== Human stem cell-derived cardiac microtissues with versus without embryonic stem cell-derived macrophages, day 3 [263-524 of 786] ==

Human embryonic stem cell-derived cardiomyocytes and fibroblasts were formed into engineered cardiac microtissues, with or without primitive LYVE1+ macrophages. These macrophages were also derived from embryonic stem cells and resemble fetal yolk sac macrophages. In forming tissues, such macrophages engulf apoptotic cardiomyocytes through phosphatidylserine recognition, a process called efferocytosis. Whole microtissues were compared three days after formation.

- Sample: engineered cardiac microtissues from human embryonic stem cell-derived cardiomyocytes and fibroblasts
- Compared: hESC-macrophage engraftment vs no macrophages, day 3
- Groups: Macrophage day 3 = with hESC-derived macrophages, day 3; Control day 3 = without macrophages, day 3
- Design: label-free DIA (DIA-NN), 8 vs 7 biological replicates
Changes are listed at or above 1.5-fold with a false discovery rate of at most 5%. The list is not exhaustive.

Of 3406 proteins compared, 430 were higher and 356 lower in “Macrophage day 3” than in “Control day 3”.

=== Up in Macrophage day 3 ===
- TOM1 (Target of Myb1 membrane trafficking protein) [O60784]	2.1x
- UAP1L1 (UDP-N-acetylhexosamine pyrophosphorylase-like protein 1) [Q3KQV9]	2.1x
- HEXA (Beta-hexosaminidase subunit alpha) [P06865]	2.1x
- GALNS (N-acetylgalactosamine-6-sulfatase) [P34059]	2.1x
- ACP5 (Tartrate-resistant acid phosphatase type 5) [P13686]	2.1x
- ITGB2 (Integrin beta-2) [P05107]	2.1x
- ICAM1 (Intercellular adhesion molecule 1) [P05362]	2.1x
- FAH (Fumarylacetoacetase) [P16930]	2.1x
- GCLC (Glutamate--cysteine ligase catalytic subunit) [P48506]	2.1x
- PLEK (Pleckstrin) [P08567]	2.1x
- TALDO1 (Transaldolase) [P37837]	2.1x
- AKR1A1 (Aldo-keto reductase family 1 member A1) [P14550]	2.1x
- APPL2 (DCC-interacting protein 13-beta) [Q8NEU8]	2.1x
- CORO1C (Coronin-1C) [Q9ULV4]	2.1x
- GATD1 (Glutamine amidotransferase-like class 1 domain-containing protein 1) [Q8NB37]	2.1x
- ARPC5 (Actin-related protein 2/3 complex subunit 5) [O15511]	2.1x
- TPD52L2 (Tumor protein D54) [O43399]	2.1x
- OSTF1 (Osteoclast-stimulating factor 1) [Q92882]	2.1x
- RAB7A (Ras-related protein Rab-7a) [P51149]	2x
- NRP1 (Neuropilin-1) [O14786]	2x
- VIM (Vimentin) [P08670]	2x
- ADI1 (Acireductone dioxygenase) [Q9BV57]	2x
- CAB39 (Calcium-binding protein 39) [Q9Y376]	2x
- TPP1 (Tripeptidyl-peptidase 1) [O14773]	2x
- MAN2B2 (Epididymis-specific alpha-mannosidase) [Q9Y2E5]	2x
- DIAPH2 (Protein diaphanous homolog 2) [O60879]	2x
- CHMP6 (Charged multivesicular body protein 6) [Q96FZ7]	2x
- GHDC (GH3 domain-containing protein) [Q8N2G8]	2x
- TSNAX (Translin-associated protein X) [Q99598]	2x
- CRK (Adapter molecule crk) [P46108]	2x
- ATP6V1G1 (V-type proton ATPase subunit G 1) [O75348]	2x
- CLTA (Clathrin light chain A) [P09496]	2x
- GNB4 (Guanine nucleotide-binding protein subunit beta-4) [Q9HAV0]	2x
- NECAP2 (Adaptin ear-binding coat-associated protein 2) [Q9NVZ3]	2x
- NRP2 (Neuropilin-2) [O60462]	2x
- VPS26C (Vacuolar protein sorting-associated protein 26C) [O14972]	2x
- VWA5A (von Willebrand factor A domain-containing protein 5A) [O00534]	2x
- GIGYF2 (GRB10-interacting GYF protein 2) [Q6Y7W6]	2x
- WASH6P (WAS protein family homolog 6) [Q9NQA3]	2x
- ACTR2 (Actin-related protein 2) [P61160]	2x
- ATP6V1B2 (V-type proton ATPase subunit B, brain isoform) [P21281]	2x
- LASP1 (LIM and SH3 domain protein 1) [Q14847]	1.9x
- MGAT1 (Alpha-1,3-mannosyl-glycoprotein 2-beta-N-acetylglucosaminyltransferase) [P26572]	1.9x
- TKFC (Triokinase/FMN cyclase) [Q3LXA3]	1.9x
- BLVRA (Biliverdin reductase A) [P53004]	1.9x
- PEX19 (Peroxisomal biogenesis factor 19) [P40855]	1.9x
- GLRX (Glutaredoxin-1) [P35754]	1.9x
- OSBPL1A (Oxysterol-binding protein-related protein 1) [Q9BXW6]	1.9x
- SNCA (Alpha-synuclein) [P37840]	1.9x
- EHD4 (EH domain-containing protein 4) [Q9H223]	1.9x
- SNX3 (Sorting nexin-3) [O60493]	1.9x
- NFKB1 (Nuclear factor NF-kappa-B p105 subunit) [P19838]	1.9x
- PCOLCE (Procollagen C-endopeptidase enhancer 1) [Q15113]	1.9x
- PLEKHO2 (Pleckstrin homology domain-containing family O member 2) [Q8TD55]	1.9x
- GLA (Alpha-galactosidase A) [P06280]	1.9x
- VPS33A (Vacuolar protein sorting-associated protein 33A) [Q96AX1]	1.9x
- MESD (LRP chaperone MESD) [Q14696]	1.9x
- SNRPC (U1 small nuclear ribonucleoprotein C) [P09234]	1.9x
- PIN1 (Peptidyl-prolyl cis-trans isomerase NIMA-interacting 1) [Q13526]	1.9x
- DBNL (Drebrin-like protein) [Q9UJU6]	1.9x
- DFFA (DNA fragmentation factor subunit alpha) [O00273]	1.9x
- ARPC2 (Actin-related protein 2/3 complex subunit 2) [O15144]	1.9x
- PSME1 (Proteasome activator complex subunit 1) [Q06323]	1.9x
- SNX27 (Sorting nexin-27) [Q96L92]	1.9x
- PLBD2 (Putative phospholipase B-like 2) [Q8NHP8]	1.9x
- CCDC93 (Coiled-coil domain-containing protein 93) [Q567U6]	1.9x
- HCK (Tyrosine-protein kinase HCK) [P08631]	1.9x
- WASHC3 (WASH complex subunit 3) [Q9Y3C0]	1.9x
- PARP4 (Protein mono-ADP-ribosyltransferase PARP4) [Q9UKK3]	1.9x
- GALC (Galactocerebrosidase) [P54803]	1.9x
- ENOPH1 (Enolase-phosphatase E1) [Q9UHY7]	1.9x
- AAMDC (Mth938 domain-containing protein) [Q9H7C9]	1.9x
- SH3BGRL (Adapter SH3BGRL) [O75368]	1.9x
- HSD17B4 (Peroxisomal multifunctional enzyme type 2) [P51659]	1.9x
- TBXAS1 (Thromboxane-A synthase) [P24557]	1.9x
- GLO1 (Lactoylglutathione lyase) [Q04760]	1.9x
- VPS26A (Vacuolar protein sorting-associated protein 26A) [O75436]	1.9x
- RUFY1 (RUN and FYVE domain-containing protein 1) [Q96T51]	1.9x
- TOLLIP (Toll-interacting protein) [Q9H0E2]	1.9x
- RAC1 (Ras-related C3 botulinum toxin substrate 1) [P63000]	1.9x
- HTATIP2 (Protein HTATIP2) [Q9BUP3]	1.8x
- ATP6V1A (V-type proton ATPase catalytic subunit A) [P38606]	1.8x
- HEBP1 (Heme-binding protein 1) [Q9NRV9]	1.8x
- STX12 (Syntaxin-12) [Q86Y82]	1.8x
- AP2A2 (AP-2 complex subunit alpha-2) [O94973]	1.8x
- GGT3P/GGT1/GGT2P (Putative glutathione hydrolase 3 proenzyme) [A6NGU5]	1.8x
- LAMTOR1 (Ragulator complex protein LAMTOR1) [Q6IAA8]	1.8x
- PEBP1 (Phosphatidylethanolamine-binding protein 1) [P30086]	1.8x
- ME1 (NADP-dependent malic enzyme) [P48163]	1.8x
- DENND10P1/DENND10 (Putative DENN domain-containing protein 10 B) [Q6NSW5]	1.8x
- APOL2 (Apolipoprotein L2) [Q9BQE5]	1.8x
- SNAP29 (Synaptosomal-associated protein 29) [O95721]	1.8x
- ARHGDIA (Rho GDP-dissociation inhibitor 1) [P52565]	1.8x
- BAX (Apoptosis regulator BAX) [Q07812]	1.8x
- S100A11 (Protein S100-A11) [P31949]	1.8x
- NPC2 (NPC intracellular cholesterol transporter 2) [P61916]	1.8x
- S100A4 (Protein S100-A4) [P26447]	1.8x
- SCPEP1 (Retinoid-inducible serine carboxypeptidase) [Q9HB40]	1.8x
- CAST (Calpastatin) [P20810]	1.8x
- ACP2 (Lysosomal acid phosphatase) [P11117]	1.8x
- LAMTOR3 (Ragulator complex protein LAMTOR3) [Q9UHA4]	1.8x
- TRIM25 (E3 ubiquitin/ISG15 ligase TRIM25) [Q14258]	1.8x
- TPM4 (Tropomyosin alpha-4 chain) [P67936]	1.8x
- BABAM1 (BRISC and BRCA1-A complex member 1) [Q9NWV8]	1.8x
- CAPZB (F-actin-capping protein subunit beta) [P47756]	1.8x
- MSN (Moesin) [P26038]	1.8x
- CRYL1 (Lambda-crystallin homolog) [Q9Y2S2]	1.8x
- CTSS (Cathepsin S) [P25774]	1.8x
- ATP6AP1 (V-type proton ATPase subunit S1) [Q15904]	1.8x
- TRIM72 (Tripartite motif-containing protein 72) [Q6ZMU5]	1.8x
- PIR (Pirin) [O00625]	1.8x
- RAB1A (Ras-related protein Rab-1A) [P62820]	1.8x
- SART1 (U4/U6.U5 tri-snRNP-associated protein 1) [O43290]	1.8x
- HS1BP3 (HCLS1-binding protein 3) [Q53T59]	1.8x
- NDRG4 (Protein NDRG4) [Q9ULP0]	1.8x
- TNC (Tenascin) [P24821]	1.8x
- INF2 (Inverted formin-2) [Q27J81]	1.7x
- CAPZA2 (F-actin-capping protein subunit alpha-2) [P47755]	1.7x
- PNP (Purine nucleoside phosphorylase) [P00491]	1.7x
- HINT1 (Adenosine 5'-monophosphoramidase HINT1) [P49773]	1.7x
- AGFG1 (Arf-GAP domain and FG repeat-containing protein 1) [P52594]	1.7x
- AKR1B1 (Aldo-keto reductase family 1 member B1) [P15121]	1.7x
- GLB1 (Beta-galactosidase) [P16278]	1.7x
- PI4K2A (Phosphatidylinositol 4-kinase type 2-alpha) [Q9BTU6]	1.7x
- PYM1 (Partner of Y14 and mago) [Q9BRP8]	1.7x
- PFN1 (Profilin-1) [P07737]	1.7x
- PAK2 (Serine/threonine-protein kinase PAK 2) [Q13177]	1.7x
- SP100 (Nuclear autoantigen Sp-100) [P23497]	1.7x
- CAPZA1 (F-actin-capping protein subunit alpha-1) [P52907]	1.7x
- AEBP1 (Adipocyte enhancer-binding protein 1) [Q8IUX7]	1.7x
- VPS29 (Vacuolar protein sorting-associated protein 29) [Q9UBQ0]	1.7x

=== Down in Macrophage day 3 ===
- MRPL9 (Large ribosomal subunit protein bL9m) [Q9BYD2]	1.8x
- MARCHF5 (E3 ubiquitin-protein ligase MARCHF5) [Q9NX47]	1.8x
- MGST1 (Microsomal glutathione S-transferase 1) [P10620]	1.8x
- SLC25A22 (Mitochondrial glutamate carrier 1) [Q9H936]	1.8x
- ALG11 (GDP-Man:Man(3)GlcNAc(2)-PP-Dol alpha-1,2-mannosyltransferase) [Q2TAA5]	1.8x
- ATP5MK (ATP synthase F(0) complex subunit k, mitochondrial) [Q96IX5]	1.8x
- PFKFB3 (6-phosphofructo-2-kinase/fructose-2,6-bisphosphatase 3) [Q16875]	1.8x
- MAOB (Amine oxidase [flavin-containing] B) [P27338]	1.8x
- EPB41L5 (Band 4.1-like protein 5) [Q9HCM4]	1.8x
- ELAPOR2 (Endosome/lysosome-associated apoptosis and autophagy regulator family member 2) [A8MWY0]	1.8x
- MRPS17 (Small ribosomal subunit protein uS17m) [Q9Y2R5]	1.8x
- HSD17B10 (3-hydroxyacyl-CoA dehydrogenase type-2) [Q99714]	1.8x
- ARHGEF11 (Rho guanine nucleotide exchange factor 11) [O15085]	1.8x
- SLC25A3 (Solute carrier family 25 member 3) [Q00325]	1.8x
- COX6C (Cytochrome c oxidase subunit 6C) [P09669]	1.8x
- FAM210B (Protein FAM210B, mitochondrial) [Q96KR6]	1.8x
- RBM12B (RNA-binding protein 12B) [Q8IXT5]	1.8x
- SHMT2 (Serine hydroxymethyltransferase, mitochondrial) [P34897]	1.8x
- RHOT1 (Mitochondrial Rho GTPase 1) [Q8IXI2]	1.8x
- SLC25A1 (Tricarboxylate transport protein, mitochondrial) [P53007]	1.7x
- ABCB7 (Iron-sulfur clusters transporter ABCB7, mitochondrial) [O75027]	1.7x
- HSD17B8 ((3R)-3-hydroxyacyl-CoA dehydrogenase) [Q92506]	1.7x
- MRPS2 (Small ribosomal subunit protein uS2m) [Q9Y399]	1.7x
- PMPCB (Mitochondrial-processing peptidase subunit beta) [O75439]	1.7x
- BRIX1 (Ribosome biogenesis protein BRX1 homolog) [Q8TDN6]	1.7x
- AMT (Aminomethyltransferase, mitochondrial) [P48728]	1.7x
- DDX18 (ATP-dependent RNA helicase DDX18) [Q9NVP1]	1.7x
- PTGIS (Prostacyclin synthase) [Q16647]	1.7x
- DNMT3A (DNA (cytosine-5)-methyltransferase 3A) [Q9Y6K1]	1.7x
- GPAA1 (GPI-anchor transamidase component GPAA1) [O43292]	1.7x
- TMEM65 (Transmembrane protein 65) [Q6PI78]	1.7x
- MRPS15 (Small ribosomal subunit protein uS15m) [P82914]	1.7x
- GTF3C2 (General transcription factor 3C polypeptide 2) [Q8WUA4]	1.7x
- DDX21 (Nucleolar RNA helicase 2) [Q9NR30]	1.7x
- SFXN1 (Sideroflexin-1) [Q9H9B4]	1.7x
- PIGK (GPI-anchor transamidase) [Q92643]	1.7x
- LRPPRC (Leucine-rich PPR motif-containing protein, mitochondrial) [P42704]	1.7x
- IDH2 (Isocitrate dehydrogenase [NADP], mitochondrial) [P48735]	1.7x
- ATAD3A (ATPase family AAA domain-containing protein 3A) [Q9NVI7]	1.7x
- MRPL27 (Large ribosomal subunit protein bL27m) [Q9P0M9]	1.7x
- AARS2 (Alanine--tRNA ligase, mitochondrial) [Q5JTZ9]	1.7x
- CP (Ceruloplasmin) [P00450]	1.7x
- HACD1 (Very-long-chain (3R)-3-hydroxyacyl-CoA dehydratase 1) [B0YJ81]	1.7x
- XPNPEP3 (Xaa-Pro aminopeptidase 3) [Q9NQH7]	1.7x
- TMEM11 (Transmembrane protein 11, mitochondrial) [P17152]	1.7x
- CS (Citrate synthase, mitochondrial) [O75390]	1.7x
- BCKDHA (2-oxoisovalerate dehydrogenase subunit alpha, mitochondrial) [P12694]	1.7x
- MRPL19 (Large ribosomal subunit protein bL19m) [P49406]	1.7x
- DHTKD1 (2-oxoadipate dehydrogenase complex component E1) [Q96HY7]	1.7x
- ACADSB (Short/branched chain specific acyl-CoA dehydrogenase, mitochondrial) [P45954]	1.7x
- THY1 (Thy-1 membrane glycoprotein) [P04216]	1.7x
- NOL9 (Polynucleotide 5'-hydroxyl-kinase NOL9) [Q5SY16]	1.7x
- NT5DC2 (5'-nucleotidase domain-containing protein 2) [Q9H857]	1.7x
- DNAAF5 (Dynein axonemal assembly factor 5) [Q86Y56]	1.7x
- PTGR3 (Prostaglandin reductase 3) [Q8N4Q0]	1.7x
- MRPL15 (Large ribosomal subunit protein uL15m) [Q9P015]	1.7x
- MPDU1 (Mannose-P-dolichol utilization defect 1 protein) [O75352]	1.7x
- AFAP1L1 (Actin filament-associated protein 1-like 1) [Q8TED9]	1.7x
- TBL3 (Transducin beta-like protein 3) [Q12788]	1.7x
- LETM1 (Mitochondrial proton/calcium exchanger protein) [O95202]	1.7x
- CKAP4 (Cytoskeleton-associated protein 4) [Q07065]	1.7x
- MRPL47 (Large ribosomal subunit protein uL29m) [Q9HD33]	1.7x
- SERPING1 (Plasma protease C1 inhibitor) [P05155]	1.7x
- TOP2A (DNA topoisomerase 2-alpha) [P11388]	1.7x
- TMEM87A (Transmembrane protein 87A) [Q8NBN3]	1.7x
- NIPSNAP3B (Protein NipSnap homolog 3B) [Q9BS92]	1.7x
- CACNA1C (Voltage-dependent L-type calcium channel subunit alpha-1C) [Q13936]	1.7x
- NNT (NAD(P) transhydrogenase, mitochondrial) [Q13423]	1.7x
- LONP1 (Lon protease homolog, mitochondrial) [P36776]	1.7x
- ORM2 (Alpha-1-acid glycoprotein 2) [P19652]	1.7x
- ACAD10 (Acyl-CoA dehydrogenase family member 10) [Q6JQN1]	1.7x
- NIPSNAP2 (Protein NipSnap homolog 2) [O75323]	1.7x
- CAV1 (Caveolin-1) [Q03135]	1.7x
- NDUFB4 (NADH dehydrogenase [ubiquinone] 1 beta subcomplex subunit 4) [O95168]	1.7x
- A1BG (Alpha-1B-glycoprotein) [P04217]	1.7x
- RHOT2 (Mitochondrial Rho GTPase 2) [Q8IXI1]	1.7x
- PGLYRP2 (N-acetylmuramoyl-L-alanine amidase) [Q96PD5]	1.7x
- GTPBP4 (GTP-binding protein 4) [Q9BZE4]	1.7x
- MRPL13 (Large ribosomal subunit protein uL13m) [Q9BYD1]	1.7x
- ABAT (4-aminobutyrate aminotransferase, mitochondrial) [P80404]	1.7x
- SELENOM (Selenoprotein M) [Q8WWX9]	1.7x
- NFS1 (Cysteine desulfurase) [Q9Y697]	1.7x
- ALDH1B1 (Aldehyde dehydrogenase X, mitochondrial) [P30837]	1.7x
- TFAM (Transcription factor A, mitochondrial) [Q00059]	1.7x
- TPBG (Trophoblast glycoprotein) [Q13641]	1.6x
- MFGE8 (Lactadherin) [Q08431]	1.6x
- TMX2 (Thioredoxin-related transmembrane protein 2) [Q9Y320]	1.6x
- ACO2 (Aconitate hydratase, mitochondrial) [Q99798]	1.6x
- PHB1 (Prohibitin 1) [P35232]	1.6x
- UTP4 (U3 small nucleolar RNA-associated protein 4 homolog) [Q969X6]	1.6x
- ERGIC1 (Endoplasmic reticulum-Golgi intermediate compartment protein 1) [Q969X5]	1.6x
- ATP5MJ (ATP synthase F(0) complex subunit j, mitochondrial) [P56378]	1.6x
- FOXRED1 (FAD-dependent oxidoreductase domain-containing protein 1) [Q96CU9]	1.6x
- TST (Thiosulfate sulfurtransferase) [Q16762]	1.6x
- SLC25A13 (Electrogenic aspartate/glutamate antiporter SLC25A13, mitochondrial) [Q9UJS0]	1.6x
- DDX27 (Probable ATP-dependent RNA helicase DDX27) [Q96GQ7]	1.6x
- VWA8 (von Willebrand factor A domain-containing protein 8) [A3KMH1]	1.6x
- GCDH (Glutaryl-CoA dehydrogenase, mitochondrial) [Q92947]	1.6x
- LARS2 (Leucine--tRNA ligase, mitochondrial) [Q15031]	1.6x
- DAP3 (Small ribosomal subunit protein mS29) [P51398]	1.6x
- TMEM214 (Transmembrane protein 214) [Q6NUQ4]	1.6x
- AUH (Methylglutaconyl-CoA hydratase, mitochondrial) [Q13825]	1.6x
- AZGP1 (Zinc-alpha-2-glycoprotein) [P25311]	1.6x
- ERMP1 (Endoplasmic reticulum metallopeptidase 1) [Q7Z2K6]	1.6x
- TRAP1 (Heat shock protein 75 kDa, mitochondrial) [Q12931]	1.6x
- NKX2-5 (Homeobox protein Nkx-2.5) [P52952]	1.6x
- P3H4 (Endoplasmic reticulum protein SC65) [Q92791]	1.6x
- NDUFB3 (NADH dehydrogenase [ubiquinone] 1 beta subcomplex subunit 3) [O43676]	1.6x
- TMX3 (Protein disulfide-isomerase TMX3) [Q96JJ7]	1.6x
- ATP1B3 (Sodium/potassium-transporting ATPase subunit beta-3) [P54709]	1.6x
- MTCH2 (Mitochondrial carrier homolog 2) [Q9Y6C9]	1.6x
- NOP56 (Nucleolar protein 56) [O00567]	1.6x
- GFM1 (Elongation factor G, mitochondrial) [Q96RP9]	1.6x
- MRPS27 (Small ribosomal subunit protein mS27) [Q92552]	1.6x
- DDX24 (ATP-dependent RNA helicase DDX24) [Q9GZR7]	1.6x
- ETFB (Electron transfer flavoprotein subunit beta) [P38117]	1.6x
- WDR3 (WD repeat-containing protein 3) [Q9UNX4]	1.6x
- SEC61A1 (Protein transport protein Sec61 subunit alpha isoform 1) [P61619]	1.6x
- SSBP1 (Single-stranded DNA-binding protein, mitochondrial) [Q04837]	1.6x
- ACSF2 (Medium-chain acyl-CoA ligase ACSF2, mitochondrial) [Q96CM8]	1.6x
- CBR4 (3-oxoacyl-[acyl-carrier-protein] reductase) [Q8N4T8]	1.6x
- MTFP1 (Mitochondrial fission process protein 1) [Q9UDX5]	1.6x
- MFN1 (Mitofusin-1) [Q8IWA4]	1.6x
- IMP3 (U3 small nucleolar ribonucleoprotein protein IMP3) [Q9NV31]	1.6x
- CISD1 (CDGSH iron-sulfur domain-containing protein 1) [Q9NZ45]	1.6x
- ATP5ME (ATP synthase F(0) complex subunit e, mitochondrial) [P56385]	1.6x
- PGRMC1 (Membrane-associated progesterone receptor component 1) [O00264]	1.6x
- TEX10 (Testis-expressed protein 10) [Q9NXF1]	1.6x
- ECI2 (Enoyl-CoA delta isomerase 2) [O75521]	1.6x
- SUN1 (SUN domain-containing protein 1) [O94901]	1.6x
- NIPSNAP1 (Protein NipSnap homolog 1) [Q9BPW8]	1.6x